**Homo sapiens RNA-binding protein 28 (RBM28) (entries 1 to 240 of 722)**

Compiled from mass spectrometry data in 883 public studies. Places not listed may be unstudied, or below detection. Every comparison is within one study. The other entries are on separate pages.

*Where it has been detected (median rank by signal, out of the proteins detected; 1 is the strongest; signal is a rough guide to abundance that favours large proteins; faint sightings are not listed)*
- RC-K8 cells	no. 210 of 7800 (1 study)
- SNU-423 cells	no. 200 of 6600 (1 study)
- MEL202 R625G-DEG cells	no. 270 of 7900 (1 study)
- SK-MEL-2 cells	no. 250 of 6600 (1 study)
- Huh7 cells (Homo sapiens with MERS coronavirus)	no. 340 of 6900 (1 study)
- SNU-C5 cells (Homo sapiens with Escherichia coli)	no. 400 of 9100 (1 study)
- Hep3B2.1-7 cells	no. 350 of 6600 (1 study)
- osteosarcoma cells	no. 380 of 7100 (1 study)
- SNU-C5 cells	no. 410 of 8000 (1 study)
- GSC456 glioblastoma stem cells	no. 390 of 7000 (1 study)
- K029A cells	no. 380 of 6600 (1 study)
- OCI-Ly1 cells	no. 450 of 7900 (1 study)
- 1BR3-hTERT cells	no. 460 of 7400 (1 study)
- MCF7 and T47D cells	no. 470 of 7400 (1 study)
- A549 cells (Homo sapiens with Simian adenovirus Y25 with Severe acute respiratory syndrome coronavirus 2)	no. 440 of 6400 (1 study)
- Flp-In T-REx 293 cells	no. 510 of 8300 (1 study)
- NALM-6 cells	no. 530 of 8100 (1 study)
- mesangial cells	no. 530 of 6800 (1 study)
- HaCaT cells (Homo sapiens with Human alphaherpesvirus 1)	no. 500 of 5800 (1 study)
- proximal tubular epithelial cells	no. 530 of 6400 (1 study)
- A549-hACE2 cells (Homo sapiens with Severe acute respiratory syndrome coronavirus 2)	no. 540 of 6700 (1 study)
- giant cell tumor of bone cells	no. 570 of 7000 (1 study)
- NCI-H929 cells	no. 630 of 8500 (1 study)
- embryoid bodies	no. 590 of 7200 (1 study)
- enteroids	no. 560 of 6300 (1 study)
- A549-hACE2 cells	no. 580 of 6700 (1 study)
- Huh7 cells (Homo sapiens with SARS coronavirus)	no. 580 of 6500 (1 study)
- N/TERT-1 keratinocytes	no. 600 of 6900 (1 study)
- bone marrow mesenchymal stem cells	no. 620 of 7100 (1 study)
- tumor pericytes	no. 550 of 5600 (1 study)
- ovarian clear cell carcinoma cells	no. 600 of 6100 (1 study)
- MD55A3 cells	no. 720 of 7700 (1 study)
- MDA-MB-231-LM2 cells	no. 640 of 5600 (1 study)
- Huh7 cells (Homo sapiens with Severe acute respiratory syndrome coronavirus 2)	no. 660 of 5900 (2 studies, 630 to 690)
- SK-N-SH cells (Homo sapiens with Severe acute respiratory syndrome coronavirus 2)	no. 610 of 4600 (1 study)
- 293T cells (Homo sapiens with Severe acute respiratory syndrome coronavirus 2)	no. 780 of 7600 (1 study)
- fibroblasts (Homo sapiens with Human betaherpesvirus 5)	no. 750 of 6900 (1 study)
- cultured cancer cells	no. 830 of 8300 (1 study)
- TIG-3 cells	no. 760 of 6700 (1 study)
- prostate tumor orthograft (Homo sapiens with Mus musculus)	no. 510 of 3000 (1 study)
- tumor	no. 750 of 6200 (1 study)
- cancer cell lines	no. 790 of 6900 (2 studies, 740 to 840)
- THP-1 macrophages (Homo sapiens with Vaccinia virus)	no. 810 of 7200 (1 study)
- HFFF-TERT fibroblasts (Homo sapiens with Human betaherpesvirus 5)	no. 800 of 7000 (2 studies, 610 to 1000)
- T-ALL cells	no. 830 of 7500 (1 study)
- RD cells (Homo sapiens with Enterovirus A71)	no. 490 of 2600 (1 study)
- embryonic stem cells	no. 810 of 7100 (6 studies, 440 to 2300)
- NCI-H1568 cells	no. 820 of 7200 (1 study)
- GP2d cells	no. 760 of 6200 (1 study)
- KYSE-270 cells	no. 880 of 8300 (1 study)
- OV231 cells	no. 830 of 7200 (1 study)
- KMS-34 cells	no. 670 of 4700 (1 study)
- LNCaP AI cells	no. 810 of 6700 (1 study)
- BT-20 cells	no. 890 of 8100 (1 study)
- PLB-985 cells	no. 790 of 5900 (1 study)
- OMM2.3 cells	no. 590 of 3300 (1 study)
- ME-1 cells	no. 790 of 5800 (1 study)
- SK-MEL-28 cells	no. 880 of 7000 (2 studies, 680 to 1100)
- MNT-1 cells	no. 810 of 5800 (2 studies, 290 to 1300)
- urothelial cells	no. 930 of 7500 (1 study)
- TEX cells	no. 880 of 6800 (1 study)
- iPSC-derived neuronal cells	no. 950 of 7600 (1 study)
- cervical squamous cell carcinoma cells	no. 870 of 6300 (1 study)
- SW480 and SW620 cells	no. 660 of 3700 (1 study)
- KG-1 cells	no. 860 of 6000 (1 study)
- iPSC-derived neural cells	no. 1000 of 8300 (1 study)
- gastric cancer cell lines	no. 960 of 7500 (1 study)
- RKO cells	no. 820 of 5200 (9 studies, middle half 560 to 980)
- SK-N-BE(2) cells (Homo sapiens with Human alphaherpesvirus 3)	no. 840 of 5600 (1 study)
- urothelial cells (Homo sapiens with BK polyomavirus)	no. 980 of 7500 (1 study)
- KM12L4a cells	no. 850 of 5600 (1 study)
- SK-BR-3 cells	no. 850 of 5600 (3 studies, 120 to 1500)
- SK-N-BE(2) cells	no. 940 of 6600 (2 studies, 770 to 1100)
- 293T cells	no. 860 of 5400 (2 studies, 750 to 960)
- JJN-3 cells	no. 1100 of 8400 (1 study)
- UT-7 cells	no. 910 of 5900 (1 study)
- MOLT-4 cells	no. 890 of 5600 (2 studies, 760 to 1000)
- PEO1 cells	no. 950 of 6300 (1 study)
- MIA PaCa-2 cells	no. 940 of 6100 (9 studies, middle half 730 to 1600)
- A549 cells (Homo sapiens with Human adenovirus C serotype 5)	no. 900 of 5600 (1 study)
- cultured breast cell line	no. 1000 of 6900 (1 study)
- 1321N1 cells	no. 1300 of 11000 (1 study)
- HLE-B3 cells	no. 840 of 4600 (1 study)
- Panc 10.05 cells	no. 910 of 5500 (1 study)
- Calu-3 cells (Homo sapiens with Severe acute respiratory syndrome coronavirus 2)	no. 1100 of 7400 (3 studies, 1000 to 3300)
- AC16 cells (Homo sapiens with Severe acute respiratory syndrome coronavirus 2)	no. 820 of 4400 (1 study)
- 451Lu cells	no. 810 of 4000 (1 study)
- SKM-1 cells	no. 1000 of 6000 (1 study)
- MM6 cells	no. 990 of 5900 (1 study)
- RS4;11 cells	no. 990 of 5800 (1 study)
- osteoblasts	no. 1100 of 7100 (1 study)
- Expi293F cells	no. 760 of 3400 (1 study)
- MelJuSo cells	no. 930 of 5000 (2 studies, 920 to 930)
- neuroblastoma cells	no. 680 of 2700 (2 studies, 620 to 750)
- MDA-MB-468 cells	no. 1000 of 6200 (4 studies, 490 to 1200)
- SCC13 cells	no. 870 of 4400 (1 study)
- SD-1 cells	no. 1000 of 5700 (1 study)
- stem cell-derived cerebral organoids	no. 1000 of 5600 (1 study)
- HL-60 cells	no. 1000 of 5700 (3 studies, 610 to 2300)
- KBM-7 cells	no. 1200 of 7500 (1 study)
- MRC-5 cells (Homo sapiens with Simian adenovirus Y25 with Severe acute respiratory syndrome coronavirus 2)	no. 1000 of 5900 (1 study)
- SU.86.86 cells	no. 1200 of 7900 (1 study)
- kidney tubular epithelial cells	no. 1300 of 9200 (1 study)
- UM-UC-3 cells	no. 980 of 5200 (1 study)
- urothelial tumoroids	no. 850 of 3800 (1 study)
- T-REx-293 cells	no. 1200 of 7100 (2 studies, 1000 to 1300)
- SEM cells	no. 1200 of 8100 (1 study)
- K562 cells	no. 1100 of 6000 (22 studies, middle half 600 to 1500)
- SIG-M5 cells	no. 1100 of 5800 (1 study)
- Kasumi-1 cells	no. 940 of 4500 (3 studies, 830 to 1500)
- HEL cells	no. 1000 of 5500 (1 study)
- articular chondrocytes	no. 1200 of 7200 (1 study)
- Mono-Mac-6 cells	no. 1100 of 6000 (1 study)
- HT-1080 cells	no. 1200 of 6200 (4 studies, 880 to 1300)
- dermal microvascular endothelial cells	no. 1200 of 6700 (2 studies, 780 to 1600)
- H460 cells	no. 1000 of 4800 (2 studies, 800 to 1200)
- HEL92.1.7 cells	no. 1100 of 5800 (1 study)
- OCI-AML2 cells	no. 1100 of 5200 (2 studies, 1000 to 1100)
- foreskin fibroblasts	no. 1300 of 7200 (1 study)
- bone marrow plasma cells	no. 1200 of 5900 (1 study)
- fibroblasts (Homo sapiens with human cytomegalovirus)	no. 1200 of 6600 (1 study)
- OV81.2 cells	no. 1300 of 7200 (1 study)
- breast	no. 1200 of 5900 (1 study)
- PSN1 cells	no. 1400 of 8900 (1 study)
- AsPC-1 cells	no. 1300 of 6700 (1 study)
- OVCAR-8 cells	no. 1200 of 6300 (2 studies, 980 to 1500)
- MDA-MB-435 cells	no. 700 of 2000 (1 study)
- HFFF-TERT fibroblasts	no. 1300 of 6900 (2 studies, 900 to 1700)
- A549 cells (Homo sapiens with Influenza A virus)	no. 1300 of 7100 (4 studies, 450 to 1700)
- renal proximal tubular epithelial cells (Homo sapiens with BK polyomavirus)	no. 1400 of 7500 (1 study)
- SW1990 cells	no. 1300 of 7000 (1 study)
- mesenchymal stem cells	no. 1300 of 6900 (2 studies, 970 to 1600)
- BE(2)-C cells	no. 1200 of 5400 (2 studies, 990 to 1300)
- Hs 578T cells	no. 1200 of 5600 (2 studies, 890 to 1500)
- HFFF2 cells (Homo sapiens with Human betaherpesvirus 5)	no. 1300 of 6800 (1 study)
- HFFF-TERT fibroblasts (Homo sapiens with Vaccinia virus)	no. 1300 of 6900 (2 studies, 960 to 1700)
- KM12 cells	no. 1200 of 5500 (2 studies, 960 to 1400)
- CD34+ hematopoietic stem/progenitor cells	no. 1300 of 7000 (1 study)
- Caco-2 cells	no. 1300 of 6800 (3 studies, 1200 to 1300)
- OCI-AML5 cells	no. 1200 of 5900 (1 study)
- Huh7 cells	no. 1400 of 7300 (10 studies, middle half 1100 to 2000)
- renal proximal tubular epithelial cells	no. 1400 of 7500 (1 study)
- RD cells	no. 1400 of 7700 (2 studies, 980 to 1800)
- CHME3 cells	no. 1000 of 3800 (1 study)
- D283 Med cells	no. 1600 of 9600 (1 study)
- RH36 cells	no. 1100 of 4300 (1 study)
- A549-ACE2 cells (Homo sapiens with Severe acute respiratory syndrome coronavirus 2)	no. 1200 of 5700 (3 studies, 660 to 2700)
- HCCLM3 cells	no. 1300 of 5800 (1 study)
- transplanted colon organoids	no. 1100 of 4700 (1 study)
- LS1034 cells	no. 1500 of 7900 (1 study)
- Ewing sarcoma xenograft tumors (Homo sapiens with Mus musculus)	no. 1300 of 5600 (1 study)
- A549 cells (Homo sapiens with Influenza B virus)	no. 1200 of 5300 (1 study)
- hESC-derived organoids	no. 1400 of 7200 (1 study)
- WM239A cells	no. 1400 of 7200 (1 study)
- RPMI-8226 cells	no. 1300 of 6200 (2 studies, 460 to 2200)
- PL-21 cells	no. 1300 of 5700 (1 study)
- A549-ACE2 cells	no. 1300 of 5700 (3 studies, 680 to 2600)
- KCNR cells	no. 1600 of 8700 (1 study)
- LS180 cells	no. 1800 of 11000 (1 study)
- neural progenitor cells	no. 1500 of 7300 (3 studies, 1400 to 2300)
- OVCAR-3 cells	no. 1600 of 8700 (2 studies, 1100 to 2100)
- SK-N-BE(2)-C cells	no. 1200 of 4700 (1 study)
- U937 cells	no. 1300 of 5400 (6 studies, 550 to 2200)
- iPSC-derived cardiac cells	no. 1500 of 6800 (1 study)
- HEK293T cells	no. 1300 of 5500 (41 studies, middle half 1100 to 1700)
- prostate cancer cells	no. 1600 of 8400 (2 studies, 940 to 2300)
- colon organoids	no. 1600 of 7500 (1 study)
- HCT116 cells	no. 1300 of 5400 (32 studies, middle half 950 to 1700)
- OCI cells	no. 970 of 2900 (1 study)
- Caco-2 cells (Homo sapiens with Severe acute respiratory syndrome coronavirus 2)	no. 1300 of 5100 (4 studies, 990 to 1300)
- NB1 cells	no. 1700 of 8300 (2 studies, 800 to 2500)
- ML-2 cells	no. 1400 of 5800 (1 study)
- LN-229 cells	no. 600 of 1100 (1 study)
- HPNE cells	no. 1300 of 4900 (1 study)
- H441 cells	no. 1600 of 7600 (3 studies, 1200 to 1800)
- urothelial tumor cells	no. 1100 of 3700 (1 study)
- induced pluripotent stem cells	no. 1600 of 7300 (17 studies, middle half 1300 to 1900)
- SW480 cells	no. 1500 of 6700 (8 studies, middle half 1000 to 1900)
- fibroblasts (Homo sapiens with Murine respirovirus)	no. 1600 of 7300 (1 study)
- SH-SY5Y cells	no. 1600 of 7300 (14 studies, middle half 1100 to 2200)
- HEK293T cells (Homo sapiens with Human immunodeficiency virus 1)	no. 560 of 880 (1 study)
- HAP1 cells	no. 1600 of 7100 (10 studies, middle half 870 to 2200)
- HUVEC-CS cells	no. 1500 of 5900 (1 study)
- A549 cells (Homo sapiens with Severe acute respiratory syndrome coronavirus 2)	no. 1200 of 4100 (4 studies, 520 to 1700)
- KG-1a cells	no. 1500 of 6000 (1 study)
- HFFF2 cells	no. 1600 of 6700 (1 study)
- EOL-1 cells	no. 1500 of 5900 (1 study)
- luminal progenitor cells	no. 1500 of 5800 (1 study)
- triple-negative breast cancer cells	no. 920 of 2300 (1 study)
- SF188 cells	no. 1000 of 2800 (1 study)
- fibroblasts	no. 1700 of 7300 (3 studies, 1400 to 1800)
- iPS cells	no. 1100 of 3400 (5 studies, 980 to 2200)
- NCI-H23 cells	no. 1400 of 5400 (2 studies, 1200 to 1600)
- T24 cells	no. 1700 of 7700 (2 studies, 820 to 2600)
- HaCaT cells	no. 1600 of 7100 (4 studies, 490 to 2100)
- A549 cells	no. 1600 of 6300 (25 studies, middle half 640 to 1900)
- Merkel cell carcinoma xenograft tumor (Homo sapiens with Mus musculus)	no. 2100 of 11000 (1 study)
- midbrain organoids	no. 1600 of 6300 (1 study)
- low-grade serous ovarian carcinoma cell lines	no. 1500 of 5500 (1 study)
- A673 cells	no. 1500 of 5900 (2 studies, 750 to 2300)
- Jurkat cells	no. 1600 of 6200 (17 studies, middle half 1100 to 1900)
- Burkitt lymphoma tumor	no. 1400 of 4900 (1 study)
- HT-29 cells	no. 1700 of 7100 (6 studies, 300 to 2500)
- HEK293 cells	no. 1600 of 6000 (44 studies, middle half 1000 to 2100)
- MEG-01 cells	no. 1800 of 7300 (2 studies, 1700 to 1800)
- umbilical vein endothelial cells	no. 1500 of 5200 (5 studies, 1200 to 2800)
- SW1463 cells	no. 1900 of 8600 (1 study)
- peripheral blood leukemia cells	no. 1600 of 5600 (3 studies, 1500 to 2000)
- CD4+ T cells	no. 1800 of 7700 (2 studies, 1100 to 2600)
- A375 cells	no. 1600 of 6000 (13 studies, middle half 830 to 1800)
- HPAC cells	no. 1600 of 6100 (1 study)
- Panc-1 cells	no. 1700 of 6600 (5 studies, 1200 to 2800)
- T2 cells	no. 1400 of 4700 (1 study)
- BLM cells	no. 1900 of 7700 (1 study)
- U2OS cells	no. 1600 of 5900 (14 studies, middle half 1000 to 2300)
- naive pluripotent stem cells	no. 1400 of 4300 (1 study)
- pancreatic cancer cells	no. 1700 of 6300 (3 studies, 410 to 2900)
- HFFF-TERT fibroblasts (Homo sapiens with human cytomegalovirus)	no. 1600 of 5800 (1 study)
- MDA-MB-231 cells	no. 1500 of 4800 (28 studies, middle half 1200 to 1800)
- OKF6/TERT1 cells	no. 1400 of 4100 (1 study)
- HMy2.C1R cells	no. 1900 of 7700 (1 study)
- MO3.13 cells	no. 900 of 1700 (3 studies, 750 to 1500)
- SUM159PT cells	no. 1700 of 5600 (5 studies, 470 to 2200)
- MOLM-13 cells	no. 1900 of 7600 (2 studies, 1500 to 2300)
- THP-1 cells	no. 1500 of 4800 (17 studies, middle half 1300 to 2200)
- SKOV3-IP1 cells	no. 1800 of 6300 (1 study)
- retinal pigment epithelium	no. 1900 of 7100 (1 study)
- valve interstitial cells	no. 1900 of 7600 (1 study)
- CuFi-5 cells	no. 1400 of 3700 (1 study)
- MRC-5 cells	no. 1500 of 4700 (2 studies, 1300 to 1800)
- RCC4 cells	no. 1800 of 6300 (1 study)
- MCF10A cells	no. 1700 of 5600 (9 studies, middle half 1500 to 1800)
- HepG2 cells	no. 1800 of 6400 (18 studies, middle half 1300 to 2300)
- JeKo-1 cells	no. 1700 of 5500 (1 study)
- AML blasts	no. 1700 of 5800 (2 studies, 1700 to 1800)
- HMC3 cells	no. 2100 of 8100 (2 studies, 1500 to 2700)
- OCI-AML3 cells	no. 1500 of 4300 (3 studies, 1200 to 2600)
- Caki-1 cells	no. 1400 of 3400 (1 study)
- U-87 MG cells	no. 2000 of 7400 (3 studies, 1500 to 2200)
- GAMG cells	no. 2000 of 7000 (2 studies, 1500 to 2400)